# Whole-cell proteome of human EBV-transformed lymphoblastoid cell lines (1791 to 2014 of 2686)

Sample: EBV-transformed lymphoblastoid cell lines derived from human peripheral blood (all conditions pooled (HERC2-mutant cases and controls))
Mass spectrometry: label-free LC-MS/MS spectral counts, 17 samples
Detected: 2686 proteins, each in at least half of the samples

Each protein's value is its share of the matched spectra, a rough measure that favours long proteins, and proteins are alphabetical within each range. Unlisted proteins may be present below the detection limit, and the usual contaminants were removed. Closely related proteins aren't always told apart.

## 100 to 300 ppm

| symbol | protein id |
| --- | --- |
| ABI3 | Q9P2A4 |
| ADPRS | Q9NX46 |
| ADRM1 | Q16186 |
| AP3M1 | Q9Y2T2 |
| APPL1 | Q9UKG1 |
| ARL2 | P36404 |
| ATP5MF | P56134 |
| ATP5MK | Q96IX5 |
| BABAM2 | Q9NXR7 |
| BOLA2 | Q9H3K6 |
| C1orf174 | Q8IYL3 |
| CCDC6 | Q16204 |
| CD38 | P28907 |
| CD59 | P13987 |
| CDKN2AIP | Q9NXV6 |
| CERT1 | Q9Y5P4 |
| CHERP | Q8IWX8 |
| CLTA | P09496 |
| COMMD3 | Q9UBI1 |
| COPS5 | Q92905 |
| CTSZ | Q9UBR2 |
| CUL2 | Q13617 |
| CYC1 | P08574 |
| DCTN3 | O75935 |
| DHCR7 | Q9UBM7 |
| DYNLT1 | P63172 |
| ECHDC1 | Q9NTX5 |
| EIF1 | P41567 |
| EMC2 | Q15006 |
| ERGIC1 | Q969X5 |
| EXOSC7 | Q15024 |
| FAM107B | Q9H098 |
| FIS1 | Q9Y3D6 |
| FLOT2 | Q14254 |
| GALNT2 | Q10471 |
| GBP2 | P32456 |
| GHITM | Q9H3K2 |
| GLDC | P23378 |
| GNA13 | Q14344 |
| GTF2E1 | P29083 |
| GUK1 | Q16774 |
| HGH1 | Q9BTY7 |
| HMGN1 | P05114 |
| ICAM2 | P13598 |
| IFT25 | Q9Y547 |
| IKZF1 | Q13422 |
| IPO11 | Q9UI26 |
| ITGB7 | P26010 |
| ITPA | Q9BY32 |
| JCHAIN | P01591 |
| KIF2C | Q99661 |
| LIMS1 | P48059 |
| LSM6 | P62312 |
| LSM7 | Q9UK45 |
| LSM8 | O95777 |
| MAD1L1 | Q9Y6D9 |
| MAP2K3 | P46734 |
| MAP4K1 | Q92918 |
| MAPK14 | Q16539 |
| MDN1 | Q9NU22 |
| MFF | Q9GZY8 |
| MNDA | P41218 |
| MPC2 | O95563 |
| MRPL37 | Q9BZE1 |
| MRPS7 | Q9Y2R9 |
| MRTO4 | Q9UKD2 |
| NDUFA13 | Q9P0J0 |
| NDUFB4 | O95168 |
| NIF3L1 | Q9GZT8 |
| NSDHL | Q15738 |
| NTPCR | Q9BSD7 |
| NUCB1 | Q02818 |
| OTUD6B | Q8N6M0 |
| PAFAH1B2 | P68402 |
| PARN | O95453 |
| PDCL3 | Q9H2J4 |
| PDE12 | Q6L8Q7 |
| PDHX | O00330 |
| PGRMC1 | O00264 |
| PGRMC2 | O15173 |
| PMM2 | O15305 |
| PPIL1 | Q9Y3C6 |
| PPM1B | O75688 |
| PPME1 | Q9Y570 |
| PRKRA | O75569 |
| PSMB6 | P28072 |
| PSMG2 | Q969U7 |
| PTGES2 | Q9H7Z7 |
| PTRH2 | Q9Y3E5 |
| RER1 | O15258 |
| RPAP3 | Q9H6T3 |
| RRP15 | Q9Y3B9 |
| RRP8 | O43159 |
| SCCPDH | Q8NBX0 |
| SLC25A10 | Q9UBX3 |
| SMAP | O00193 |
| SMARCD2 | Q92925 |
| SNRPGP15 | A8MWD9 |
| SP110 | Q9HB58 |
| STAT5B | P51692 |
| STRBP | Q96SI9 |
| SUMF2 | Q8NBJ7 |
| SUMO2 | P61956 |
| TBC1D15 | Q8TC07 |
| TBL1XR1 | Q9BZK7 |
| THOC2 | Q8NI27 |
| TMCO1 | Q9UM00 |
| TMEM126A | Q9H061 |
| TMEM43 | Q9BTV4 |
| TOMM34 | Q15785 |
| TPRKB | Q9Y3C4 |
| TRMT112 | Q9UI30 |
| UBA3 | Q8TBC4 |
| UNC93B1 | Q9H1C4 |
| UQCRH | P07919 |
| VPS29 | Q9UBQ0 |
| YLPM1 | P49750 |
| ZMPSTE24 | O75844 |

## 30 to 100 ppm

| gene | accession |
| --- | --- |
| AGFG1 | P52594 |
| ANAPC7 | Q9UJX3 |
| ARFGAP2 | Q8N6H7 |
| ARHGAP15 | Q53QZ3 |
| ARHGAP4 | P98171 |
| ATOX1 | O00244 |
| BCKDHA | P12694 |
| BCL2L13 | Q9BXK5 |
| BLVRB | P30043 |
| CAB39 | Q9Y376 |
| CCDC51 | Q96ER9 |
| CD22 | P20273 |
| CD82 | P27701 |
| CDK6 | Q00534 |
| CELF1 | Q92879 |
| CIRBP | Q14011 |
| CLPP | Q16740 |
| CLPTM1L | Q96KA5 |
| COQ5 | Q5HYK3 |
| CPSF3 | Q9UKF6 |
| CSTF1 | Q05048 |
| CYBB | P04839 |
| CZIB | Q9NWV4 |
| DHX36 | Q9H2U1 |
| DHX38 | Q92620 |
| DNAJA3 | Q96EY1 |
| DST | Q03001 |
| EDC3 | Q96F86 |
| ELP1 | O95163 |
| EMC3 | Q9P0I2 |
| ERAP2 | Q6P179 |
| FAF1 | Q9UNN5 |
| FIP1L1 | Q6UN15 |
| FRYL | O94915 |
| GCSAM | Q8N6F7 |
| GID8 | Q9NWU2 |
| GMFB | P60983 |
| GOLGA2 | Q08379 |
| GOLT1B | Q9Y3E0 |
| H1-10 | Q92522 |
| HDAC2 | Q92769 |
| HNRNPH2 | P55795 |
| ILK | Q13418 |
| LAMP1 | P11279 |
| LIMA1 | Q9UHB6 |
| MPDU1 | O75352 |
| MRPL22 | Q9NWU5 |
| MRPL4 | Q9BYD3 |
| MRPL41 | Q8IXM3 |
| MRPL45 | Q9BRJ2 |
| MRPL47 | Q9HD33 |
| MRPS11 | P82912 |
| MRPS21 | P82921 |
| MSMO1 | Q15800 |
| NDUFA4 | O00483 |
| NDUFAF2 | Q8N183 |
| NIT1 | Q86X76 |
| NOP14 | P78316 |
| NUBP1 | P53384 |
| NUDT1 | P36639 |
| NXF1 | Q9UBU9 |
| OGT | O15294 |
| OSBPL8 | Q9BZF1 |
| PARP14 | Q460N5 |
| PARVG | Q9HBI0 |
| PCM1 | Q15154 |
| PEX19 | P40855 |
| PNISR | Q8TF01 |
| POLR1A | O95602 |
| PPM1A | P35813 |
| PPP1R2 | P41236 |
| PPP2R5D | Q14738 |
| PSMF1 | Q92530 |
| PWP2 | Q15269 |
| RAB21 | Q9UL25 |
| RAB6A | P20340 |
| RGS3 | P49796 |
| RIDA | P52758 |
| RUFY1 | Q96T51 |
| SAP18 | O00422 |
| SEC16A | O15027 |
| SH3BGRL3 | Q9H299 |
| SLC1A4 | P43007 |
| SMARCA4 | P51532 |
| SNRPA | P09012 |
| SRSF11 | Q05519 |
| STIM1 | Q13586 |
| SYAP1 | Q96A49 |
| TBC1D5 | Q92609 |
| TBCE | Q15813 |
| TIMM8A | O60220 |
| TIPRL | O75663 |
| TM9SF2 | Q99805 |
| TMA16 | Q96EY4 |
| TXNDC17 | Q9BRA2 |
| UBAP2 | Q5T6F2 |
| UBE2E1 | P51965 |
| UBTF | P17480 |
| VAV1 | P15498 |
| VAV2 | P52735 |
| VIRMA | Q69YN4 |
| VKORC1L1 | Q8N0U8 |
| VMP1 | Q96GC9 |
| WDR5 | P61964 |
| WDR75 | Q8IWA0 |
| YARS2 | Q9Y2Z4 |